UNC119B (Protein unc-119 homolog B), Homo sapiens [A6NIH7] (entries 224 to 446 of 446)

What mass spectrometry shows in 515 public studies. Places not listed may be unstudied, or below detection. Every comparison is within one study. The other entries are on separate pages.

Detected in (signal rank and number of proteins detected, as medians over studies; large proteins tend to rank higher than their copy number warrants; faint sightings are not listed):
- H9 embryonic stem cells; rank 3000 of 4600 (1 study)
- glioblastoma cells; rank 3800 of 7200 (3 studies, 2500 to 4100)
- iPSC-derived neurons; rank 3700 of 6800 (4 studies, 2100 to 4500)
- GSC456 glioblastoma stem cells; rank 3700 of 7000 (1 study)
- MDA-MB-468 cells; rank 4000 of 8200 (2 studies, 3100 to 5000)
- Panc-1 cells; rank 3700 of 6800 (4 studies, 2500 to 4000)
- gastric cancer cell lines; rank 3900 of 7500 (1 study)
- colorectal tumor; rank 4500 of 10000 (1 study)
- DU145 cells; rank 3500 of 6200 (2 studies, 3400 to 3700)
- choroid plexus organoids; rank 3600 of 6300 (1 study)
- iPSC-derived retinal pigment epithelium; rank 3900 of 7600 (1 study)
- A375 cells; rank 3600 of 6400 (8 studies, middle half 3500 to 4100)
- hippocampal graft (Homo sapiens with Mus musculus); rank 3900 of 7600 (1 study)
- RS4;11 cells; rank 3400 of 5800 (1 study)
- exocrine pancreas parenchyma; rank 3500 of 5900 (1 study)
- Caco-2 cells (Homo sapiens with Severe acute respiratory syndrome coronavirus 2); rank 3500 of 5900 (2 studies, 2900 to 4000)
- Ewing sarcoma cells; rank 3900 of 7300 (1 study)
- trophectoderm-like cells; rank 4200 of 8600 (1 study)
- LPS141 cells; rank 3700 of 6600 (1 study)
- HaCaT cells; rank 4200 of 8400 (3 studies, 3400 to 4500)
- NCI-H2030 cells; rank 3600 of 6200 (1 study)
- LS180 cells; rank 4800 of 11000 (1 study)
- THP-1 macrophages; rank 3400 of 5600 (3 studies, 2900 to 4800)
- SK-BR-3 cells; rank 3400 of 5700 (2 studies, 3400 to 3500)
- SIG-M5 cells; rank 3500 of 5800 (1 study)
- keratinocytes; rank 3200 of 4900 (1 study)
- LS174T cells; rank 3600 of 6000 (1 study)
- SKOV3-IP1 cells; rank 3700 of 6300 (1 study)
- induced neurons; rank 4300 of 8700 (2 studies, 4000 to 4700)
- Ramos cells; rank 3800 of 6600 (1 study)
- intestinal epithelial cell monolayers; rank 3400 of 5500 (1 study)
- Calu-3 cells (Homo sapiens with Severe acute respiratory syndrome coronavirus 2); rank 4000 of 7400 (4 studies, 2800 to 4300)
- HUVEC; rank 4400 of 8900 (2 studies, 3800 to 5000)
- MDA-MB-231 cells; rank 3700 of 6200 (13 studies, middle half 2900 to 4900)
- Huh7 cells; rank 4200 of 8200 (5 studies, 3100 to 5200)
- lung; rank 4600 of 9800 (2 studies)
- AGS cells; rank 3800 of 6500 (2 studies, 3700 to 3900)
- THP-1 cells; rank 3700 of 6300 (4 studies, 3600 to 4400)
- U2OS cells; rank 4100 of 7500 (6 studies, 3000 to 4900)
- MIA PaCa-2 cells; rank 3700 of 6100 (5 studies, 3200 to 4500)
- KYSE-270 cells; rank 4300 of 8300 (1 study)
- osteoblasts; rank 4000 of 7100 (1 study)
- RC-K8 cells; rank 4200 of 7800 (1 study)
- EA.hy926 cells; rank 4200 of 7900 (2 studies, 4100 to 4400)
- T-ALL cells; rank 4100 of 7500 (1 study)
- MFM223 and MDA-MB-231 cells; rank 4000 of 6900 (1 study)
- GP2d cells; rank 3800 of 6200 (1 study)
- giant cell tumor of bone cells; rank 4000 of 7000 (1 study)
- CD4+ CAR-T cells; rank 3400 of 5100 (1 study)
- colorectal cancer organoids; rank 3800 of 6300 (2 studies, 3400 to 4200)
- iPSC-derived myoblasts; rank 3600 of 5700 (1 study)
- fibroblasts; rank 3800 of 6200 (2 studies, 2500 to 5000)
- JeKo-1 cells; rank 3600 of 5500 (1 study)
- A549 cells (Homo sapiens with Influenza B virus); rank 3500 of 5300 (1 study)
- SD-1 cells; rank 3700 of 5700 (1 study)
- kidney cortex; rank 3800 of 6200 (1 study)
- Calu-3 cells; rank 4200 of 7400 (2 studies, 3700 to 4700)
- PSN1 cells; rank 4600 of 8900 (1 study)
- iPSC-derived neural cells; rank 4400 of 8300 (1 study)
- Ewing sarcoma xenograft tumors (Homo sapiens with Mus musculus); rank 3600 of 5600 (1 study)
- U-937 cells; rank 3900 of 6400 (3 studies, 3600 to 4600)
- A375R cells; rank 3700 of 5600 (1 study)
- LS1034 cells; rank 4400 of 7900 (1 study)
- BE(2)-C cells; rank 4300 of 7400 (1 study)
- organotypic epidermis; rank 4000 of 6700 (1 study)
- cholangiocytes; rank 4300 of 7500 (1 study)
- A-498 cells; rank 4300 of 7400 (1 study)
- pancreatic neuroendocrine neoplasm; rank 4100 of 7000 (1 study)
- MCF7 and T47D cells; rank 4300 of 7400 (1 study)
- WM239A cells; rank 4200 of 7200 (1 study)
- foreskin fibroblasts; rank 4200 of 7200 (1 study)
- A431 cells; rank 4400 of 7900 (3 studies, 3000 to 5400)
- Huh7 cells (Homo sapiens with SARS coronavirus); rank 4000 of 6500 (1 study)
- OCI-Ly1 cells; rank 4500 of 7900 (1 study)
- Merkel cell carcinoma xenograft tumor (Homo sapiens with Mus musculus); rank 5200 of 11000 (1 study)
- patient-derived tumoroids; rank 4100 of 6600 (1 study)
- TT cells; rank 4500 of 8100 (1 study)
- HFFF-TERT fibroblasts (Homo sapiens with Human betaherpesvirus 5); rank 4200 of 7000 (2 studies, 4000 to 4400)
- K562 cells; rank 4300 of 7200 (8 studies, middle half 3500 to 4800)
- ARPE-19 cells; rank 4600 of 8300 (1 study)
- lung endothelial cells; rank 4700 of 8500 (1 study)
- HMC3 cells; rank 4600 of 8200 (1 study)
- NCI-H292 cells; rank 4000 of 6000 (1 study)
- transplanted colon organoids; rank 4300 of 6700 (1 study)
- A549-hACE2 cells; rank 4300 of 6700 (1 study)
- NCI-H1568 cells; rank 4400 of 7200 (1 study)
- liver endothelial cells; rank 4800 of 8400 (1 study)
- KG-1 cells; rank 4100 of 6000 (1 study)
- OCI-AML2 cells; rank 4100 of 6100 (1 study)
- A549-hACE2 cells (Homo sapiens with Severe acute respiratory syndrome coronavirus 2); rank 4300 of 6700 (1 study)
- OCI-AML5 cells; rank 4100 of 5900 (1 study)
- endothelial colony forming cells; rank 4800 of 8300 (1 study)
- myocardium; rank 4100 of 6000 (1 study)
- aortic endothelial cells; rank 4900 of 8600 (1 study)
- Huh7 cells (Homo sapiens with MERS coronavirus); rank 4400 of 6900 (1 study)
- A549 cells (Homo sapiens with Simian adenovirus Y25 with Severe acute respiratory syndrome coronavirus 2); rank 4300 of 6400 (1 study)
- microglia; rank 4600 of 7200 (1 study)
- MelJuSo cells; rank 4400 of 6700 (1 study)
- jejunal enterocytes; rank 4300 of 6200 (1 study)
- SW1990 cells; rank 4500 of 7000 (1 study)
- RCC4 cells; rank 4300 of 6300 (1 study)
- HaCaT cells (Homo sapiens with Human alphaherpesvirus 1); rank 4400 of 6600 (1 study)
- D283 Med cells; rank 5400 of 9600 (1 study)
- pancreatic tumor; rank 5000 of 8200 (2 studies, 4500 to 5500)
- HFFF-TERT fibroblasts (Homo sapiens with Vaccinia virus); rank 4600 of 6900 (2 studies, 3800 to 5300)
- cancer cell lines; rank 4500 of 6600 (1 study)
- liver; rank 4500 of 6700 (2 studies, 3800 to 5300)
- HMy2.C1R cells; rank 4900 of 7700 (1 study)
- iPSC-derived astrocytes (Homo sapiens with JC polyomavirus); rank 4900 of 7600 (1 study)
- kidney endothelial cells; rank 5200 of 8500 (1 study)
- retinal pigment epithelium; rank 4800 of 7100 (1 study)
- blood outgrowth endothelial cells; rank 5100 of 8300 (1 study)
- brain endothelial cells; rank 5200 of 8500 (1 study)
- cardiac endothelial cells; rank 5200 of 8400 (1 study)
- head and neck squamous cell carcinoma tumor; rank 5400 of 9200 (1 study)
- BLM cells; rank 5000 of 7700 (1 study)
- placenta barrier model; rank 4800 of 7000 (1 study)
- SK-MEL-147 cells; rank 5100 of 8000 (1 study)
- LP-1 cells; rank 5200 of 8100 (1 study)
- THP-1 macrophages (Homo sapiens with Vaccinia virus); rank 4900 of 7200 (1 study)
- SU.86.86 cells; rank 5200 of 7900 (1 study)
- prefrontal cortex; rank 5400 of 8500 (1 study)
- OV231 cells; rank 5000 of 7200 (1 study)
- 293T cells; rank 5100 of 7600 (1 study)
- HT-1080 cells; rank 5400 of 8200 (3 studies, 2100 to 5700)
- 293T cells (Homo sapiens with Severe acute respiratory syndrome coronavirus 2); rank 5200 of 7600 (1 study)
- NCI-H1975 cells; rank 5300 of 7900 (1 study)
- KBM-7 cells; rank 5300 of 7500 (1 study)
- valve interstitial cells; rank 5300 of 7600 (1 study)
- cultured cancer cells; rank 5700 of 8300 (1 study)
- JJN-3 cells; rank 5800 of 8400 (1 study)

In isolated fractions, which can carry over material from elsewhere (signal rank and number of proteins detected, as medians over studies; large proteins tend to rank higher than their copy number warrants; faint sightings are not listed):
- retina, extracellular vesicles; rank 100 of 1300 (1 study)

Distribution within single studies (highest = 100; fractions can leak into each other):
- haematopoietic and lymphoid cancer cell lines 100, prostate cancer cell lines 94, bone cancer cell lines 80, large intestine cancer cell lines 80, down to thyroid cancer cells 31
- MCF7 cells 100, LCC2 cells 74, HCC1937 cells 71, SK-BR-3 cells 70, down to BT-549 cells 42
- embryoid bodies 100, induced pluripotent stem cells 62, foreskin fibroblasts 49
- ML-2 cells 100, NB4 cells 89, ME-1 cells 86, RS4;11 cells 77, down to SET-2 cells 20
- SK-MEL-1 cells 100, SK-MEL-3 cells 70, A375 cells 56, SH-4 cells 44, down to RPMI-7951 cells 36
- COR-L24 cells 100, KYSE-270 cells 49, TT cells 43, SU.86.86 cells 23
- SK-N-AS cells 100, Jurkat cells 74, HEK293T cells 57, CAL-33 cells 46
- HuH-6 cells 100, Hep3B cells 95, SNU-182 cells 86, HLF cells 77, down to HuH-1 cells 49
- Huh-6 cells 100, Hep3B cells 95, SNU-182 cells 86, HLF cells 77, down to PLC/PRF/5 cells 49
- NCI-H23 cells culture medium 100, NCI-H1437 cells culture medium 44, NCI-H1975 cells culture medium 27
- NIH:OVCAR-3 cells 100, JHOC-5 cells 71, A2780 cells 70, ES-2 cells 70, down to CaOV3 cells 39
- NOMO-1 cells 100, K562 cells 53, MOLM-16 cells 50

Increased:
- 22Rv1 prostate cancer cells vs benign RWPE-1 cells, both in MEM — human 22Rv1 prostate cancer cells vs human RWPE-1 benign prostate epithelial cells — 6.6x (n=3)
- 24 h after induction vs uninduced, both DMSO vehicle — chromatin fraction of human BLaER1 cells — 2.2x (n=3)
- SARS-CoV-2 infection (24 h) vs mock — human Calu-3 cells — 1.4x (n=3)
- 30 days of differentiation vs undifferentiated stem cells — human neocortex-derived neuroepithelial stem cell cultures — 3.1x (n=3)
- 60 days of differentiation vs undifferentiated stem cells — human neocortex-derived neuroepithelial stem cell cultures — 3x (n=3)
- 90 days of differentiation vs undifferentiated stem cells — human neocortex-derived neuroepithelial stem cell cultures — 3.1x (n=3)
- embryoid bodies vs iPSCs — embryoid bodies differentiated from human hi12 iPSCs vs human hi12 induced pluripotent stem cells — 1.6x (n=3)
- chloroquine vs untreated, both DDI2 knockout — human Hap1 cells — 1.9x (n=2)
- heat shock vs control — crude chromatin fraction of human HEK293 cells — 2.5x (n=3)
- heat shock followed by recovery vs control — crude chromatin fraction of human HEK293 cells — 2.4x (n=3)
- HNF4A DNA-binding domain deletion vs wild type, at day 16 — immature hepatocytes (day 16 of differentiation) derived from human embryonic stem cells — 1.6x (n=4)
- day 1 vs day 0 of neuronal differentiation — H9 human embryonic stem cells differentiating into induced neurons by NGN2 induction — 1.6x (n=2)
- day 2 vs day 0 of neuronal differentiation — H9 human embryonic stem cells differentiating into induced neurons by NGN2 induction — 1.7x (n=2)
- day 4 vs day 0 of neuronal differentiation — H9 human embryonic stem cells differentiating into induced neurons by NGN2 induction — 1.9x (n=2)
- day 6 vs day 0 of neuronal differentiation — H9 human embryonic stem cells differentiating into induced neurons by NGN2 induction — 2.1x (n=2)
- day 8 vs day 0 of neuronal differentiation — H9 human embryonic stem cells differentiating into induced neurons by NGN2 induction — 1.3x (n=2)
- PUM2 siRNA vs non-targeting siRNA — human KGN granulosa tumor cells — 1.5x (n=3)
- LNCaP prostate cancer cells vs benign RWPE-1 cells, both in MEM — human LNCaP prostate cancer cells vs human RWPE-1 benign prostate epithelial cells — 2.6x (n=3)
- day 21 neural stem cells vs day 0 iPSCs — 3D neural stem cell spheroids derived from human SBAD2 iPSCs by neural induction vs human SBAD2 induced pluripotent stem cells — 2.3x (n=5)
- BCL2 inhibitor (72 h) vs DMSO — human high-grade serous ovarian cancer cells — 1.9x (n=3)
- PC3 prostate cancer cells vs benign RWPE-1 cells, both in MEM — human PC3 prostate cancer cells vs human RWPE-1 benign prostate epithelial cells — 3.3x (n=3)
- FT671 vs DMSO, undifferentiated — human SH-SY5Y neuroblastoma cells — 1.6x (n=3)
- MZ1-resistant vs parental — human SUM159 breast cancer cells — 2x (n=4)
- prostratin vs untreated — human U937 promonocytic cells — 1.3x (n=3)

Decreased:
- differentiated cells vs stem cells — differentiated epithelial cells of human colon organoids grown in vitro vs stem cells of human colon organoids grown in vitro — 1.6x (n=3)
- cortical organoids (IDMA medium) vs undifferentiated iPSCs — 10-week cortical organoids differentiated from human induced pluripotent stem cells vs human induced pluripotent stem cells (UCLiOO017-A-1 line) — 1.5x (n=3)
- cortical organoids (BrainPhys medium) vs undifferentiated iPSCs — 10-week cortical organoids differentiated from human induced pluripotent stem cells vs human induced pluripotent stem cells (UCLiOO017-A-1 line) — 1.5x (n=3)
- FBL knockdown vs scrambled control, 96 h — cultured human cells — 1.3x (n=3)
- embryoid body differentiation vs undifferentiated stem cells — embryoid bodies differentiated from human HS980 embryonic stem cells vs human HS980 embryonic stem cells — 1.3x (n=3)
- neoplastic parenchyma vs histologically healthy acinar parenchyma — microdissected parenchymal regions of pancreas from pancreatic ductal adenocarcinoma patients — 6x (n=9)
- 14 days on 3D PDMS scaffolds vs day 0 — CD34-positive hematopoietic stem cells from mobilized peripheral blood of healthy donors, expanded in vitro — 1.5x (n=4)
- induced hepatocytes vs iPSCs, both control — induced hepatocytes differentiated from human iPSCs in culture vs human induced pluripotent stem cells — 2.3x (n=5)
- Ngn2-induced neurons (18 days) vs hiPSCs — human hiPSC-derived Ngn2-induced neurons vs human hiPSCs — 3x (n=2)
- day 7 of neuronal induction vs undifferentiated iPSCs — human iPSC-derived cells carrying doxycycline-inducible NGN2, cultured feeder-free — 2.2x (n=3)
- day 60 vs day 5 of maturation, wild type — human iPSC-derived cardiomyocytes — 3.3x (n=3)
- day 60 vs day 5 of maturation, cTnC D65A mutant — human iPSC-derived cardiomyocytes — 5.5x (n=3)
- iPSC-derived endothelial cells (day 21) vs undifferentiated iPSCs — human iPSC-derived endothelial cells vs human induced pluripotent stem cells — 1.8x (n=3)
- passage 0 vs day 17 of differentiation — human induced pluripotent stem cells differentiated into keratinocytes in culture — 2.3x (n=5)
- day 7 of neuronal differentiation vs undifferentiated iPSCs — human KOLF2.1J iPSCs differentiated into neurons in culture — 3.8x (n=5)
- day 10 of neuronal differentiation vs undifferentiated iPSCs — human KOLF2.1J iPSCs differentiated into neurons in culture — 3x (n=5)
- day 14 of neuronal differentiation vs undifferentiated iPSCs — human KOLF2.1J iPSCs differentiated into neurons in culture — 2.7x (n=5)
- day 21 of neuronal differentiation vs undifferentiated iPSCs — human KOLF2.1J iPSCs differentiated into neurons in culture — 3.5x (n=5)
- day 28 of neuronal differentiation vs undifferentiated iPSCs — human KOLF2.1J iPSCs differentiated into neurons in culture — 4.1x (n=5)
- day 1 vs day 0 of doxycycline-induced NGN3 differentiation — human NGN3-inducible iPSC-derived neurons (NGN3m line) differentiated in culture — 1.5x (n=3)
- day 7 of differentiation vs day 0 iPSCs — human Ff-I01 iPSCs differentiated into hepatocyte-like cells in 2D culture — 1.5x (n=3)
- day 9 of differentiation vs day 0 iPSCs — human Ff-I01 iPSCs differentiated into hepatocyte-like cells in 2D culture — 1.3x (n=3)
- day 11 of differentiation vs day 0 iPSCs — human Ff-I01 iPSCs differentiated into hepatocyte-like cells in 2D culture — 1.6x (n=3)
- day 13 of differentiation vs day 0 iPSCs — human Ff-I01 iPSCs differentiated into hepatocyte-like cells in 2D culture — 1.9x (n=3); this study has 2 more such comparisons
- basal-out suspension culture vs Matrigel culture, both in differentiation medium for 6 days — human jejunal enteroids derived from adult stem cells — 1.9x (n=4)
- apical-out suspension culture vs Matrigel culture, both in differentiation medium for 6 days — human jejunal enteroids derived from adult stem cells — 2.6x (n=4)
- chronic BRAF-inhibitor resistant vs parental, both DMSO-treated — human K029A melanoma cells — 1.5x (n=3)
- CDS2 knockout vs control sgRNA — human K562 leukemia cells — 2.2x (n=4)
- 10 nM R1881 vs ethanol vehicle — human LNCaP cells grown in charcoal-stripped serum medium — 2x (n=3)
- day 10 vs day 1 of differentiation, without IGF1 — primary human myotubes differentiated in culture from skeletal muscle myoblasts in serum-free medium — 1.8x (n=4)
- day 10 vs day 1 of differentiation, with IGF1 — primary human myotubes differentiated in culture from skeletal muscle myoblasts in serum-free medium — 2.9x (n=4)
- day 59 duct-like organoids vs day 13 pancreatic progenitors — pancreatic cells differentiated in vitro from human embryonic stem cell line HUES8 — 1.7x (n=3)
- compound T (48 h) vs DMSO — human PC3 cells — 1.6x (n=3)
- retinoic acid (7 days) vs vehicle — human SH-SY5Y neuroblastoma cells — quantified only in vehicle 7 d (n=3)
- retinoic acid in 10% FBS for 6 days vs undifferentiated — human SH-SY5Y neuroblastoma cells — 1.7x (n=3)
- retinoic acid then retinoic acid plus TPA in 10% FBS for 6 days vs undifferentiated — human SH-SY5Y neuroblastoma cells — 1.9x (n=3)
- TBXT-inhibiting DARPin D4 vs control DARPin E3_5, both with non-targeting sgRNA — human UM-Chor1 chordoma cells expressing Cas9 — 1.8x (n=3)

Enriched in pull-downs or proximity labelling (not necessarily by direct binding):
- GFP-NRBP1 pull-down vs wild-type cells (no GFP), both treated with 0.5 M sorbitol for 30 min — anti-GFP pull-downs from human HEK293 cells — 2.5x (n=5, technical repeats)
- GFP-TRIB2 pull-down vs GFP alone — anti-GFP pull-downs from human HEK293T cells transiently expressing GFP-fusion proteins — quantified only in TRIB2 (n=3)
- NUDT5 Y74F-3xFlag pull-down vs untagged control pull-down — anti-FLAG pull-downs from human HEK293T cells — 3.4x (n=3, technical repeats)

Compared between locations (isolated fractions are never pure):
- nucleus vs cytosol, resting cells — Homo sapiens CD4+ T cells — 3.4x lower (n=3)
- membrane/organelle fraction vs cytosol, resting cells — Homo sapiens CD4+ T cells — 2.5x lower (n=3)
- FOXJ1-positive vs FOXJ1-negative epithelium — laser-microdissected epithelial cells from human fallopian tube lesions and high-grade serous carcinoma — 1.8x higher (n=25)
- nuclear fraction vs cytoplasmic fraction — Homo sapiens HEK293F cells — 2.6x lower (n=4)
- HT-29 cells vs iPSCs — Homo sapiens — 1.3x lower (n=3)
- HUVECs vs iPSCs — Homo sapiens — 1.9x lower (n=3)
- KURAMOCHI vs NIHOVCAR3 cells — Homo sapiens — 2x lower (n=6)
- nucleus vs cytosol — human neural stem cells — 1.8x lower (n=4)
- hSYN1::dTomato+ neurons vs SOX2::EGFP+ progenitors at day 40 — Homo sapiens — 1.7x lower (n=3)
- hSYN1::dTomato+ neurons vs SOX2::EGFP+ progenitors at day 60 — Homo sapiens — 1.6x lower (n=3)
- hSYN1::dTomato+ neurons vs SOX2::EGFP+ progenitors at day 90 — Homo sapiens — 1.7x lower (n=3)
- hSYN1::dTomato+ neurons vs SOX2::EGFP+ progenitors at day 120 — Homo sapiens — 1.5x lower (n=3)
- PC3 vs 22RV1 cells, both vehicle controls in full medium — Homo sapiens — 2x lower (n=2)
- RKO cells vs iPSCs — Homo sapiens — 1.4x lower (n=3)
- fibroblast-like synoviocytes vs mesenchymal stromal cells — Homo sapiens — 2.2x higher (n=5)